IGHV3-38 – Probable non-functional immunoglobulin heavy variable 3-38, Homo sapiens

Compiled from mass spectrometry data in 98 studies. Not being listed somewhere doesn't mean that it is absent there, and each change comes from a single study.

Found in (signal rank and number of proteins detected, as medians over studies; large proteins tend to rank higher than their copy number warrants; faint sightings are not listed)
- tear fluid | rank 200 of 2100 (4 studies, 130 to 550)
- drain fluid | rank 180 of 1500 (1 study)
- surgical drain fluid | rank 220 of 1700 (1 study)
- follicular fluid | rank 180 of 980 (1 study)
- blood serum | rank 150 of 400 (12 studies, middle half 150 to 160)
- amniotic fluid | rank 350 of 1700 (2 studies, 160 to 540)
- blood plasma | rank 170 of 390 (32 studies, middle half 150 to 210)
- feces | rank 260 of 610 (1 study)
- wound fluid | rank 330 of 750 (1 study)
- carotid artery | rank 570 of 2200 (1 study)
- dermal interstitial fluid | rank 270 of 480 (1 study)
- cerebrospinal fluid | rank 480 of 1200 (7 studies, 120 to 740)
- aortic valve | rank 910 of 3800 (1 study)
- aqueous humor | rank 390 of 700 (3 studies, 250 to 400)
- saliva | rank 420 of 750 (6 studies, 180 to 540)
- bile | rank 720 of 2000 (2 studies, 540 to 910)
- feces (microbial community with Homo sapiens) | rank 380 of 550 (1 study)
- gingival crevicular fluid | rank 580 of 880 (1 study)
- carotid atherosclerotic plaque | rank 1600 of 4400 (1 study)
- uterine fluid | rank 1200 of 2400 (1 study)
- sputum | rank 1200 of 2200 (2 studies, 850 to 1500)
- urine | rank 1200 of 2100 (2 studies)
- skull | rank 1600 of 3300 (1 study)
- sonicate fluid | rank 1700 of 2700 (1 study)
- skin | rank 2300 of 4800 (3 studies, 1500 to 2400)
- thoracic aorta | rank 2800 of 6800 (1 study)
- subcutaneous adipose tissue | rank 2700 of 3900 (1 study)
- left ventricle | rank 3400 of 5800 (2 studies, 2600 to 4100)
- head and neck squamous cell carcinoma tumor | rank 4500 of 9200 (1 study)
- colorectal tumor | rank 5600 of 10000 (1 study)

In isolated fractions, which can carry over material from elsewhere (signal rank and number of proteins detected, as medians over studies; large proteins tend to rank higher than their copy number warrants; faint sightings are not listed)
- blood plasma, extracellular vesicles | rank 200 of 1100 (2 studies, 160 to 250)
- urine, extracellular vesicles | rank 630 of 2800 (2 studies, 480 to 780)
- ascites, extracellular vesicles | rank 850 of 2900 (1 study)

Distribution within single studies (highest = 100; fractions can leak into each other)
- fractions of blood plasma: whole 100, extracellular vesicles 65, depleted of abundant proteins 2

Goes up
- rare dermatological genetic disease patients vs control patients [blood plasma from adult human patients with a rare dermatological genetic disease vs blood plasma from adult human control patients]: 6.1-fold (n=5)

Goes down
- adrenocortical tumour vs normal adrenal tissue [adrenal gland tissue from children]: 1.5-fold (n=32)
- COVID-19 patients vs healthy controls [high-abundance-protein-depleted serum from adult humans]: 1.5-fold (n=7)

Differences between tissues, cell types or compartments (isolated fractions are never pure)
- EV-rich SEC fraction vs bulk protein SEC fraction [Homo sapiens ascites]: 6.4-fold lower (n=12)